## TG 18:0_40:4

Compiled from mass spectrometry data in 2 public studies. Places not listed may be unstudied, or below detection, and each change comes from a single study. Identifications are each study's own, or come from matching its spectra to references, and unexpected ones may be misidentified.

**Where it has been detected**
liver (Mus musculus): 1 study
liver tumor (Mus musculus): 1 study

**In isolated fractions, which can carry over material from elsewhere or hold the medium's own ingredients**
SH-SY5Y cells, endolysosomes (Homo sapiens): 1 study

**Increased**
high fat diet vs control diet, both PBS injected — liver of adult male C57BL/6N mice — 9.6-fold (n=4)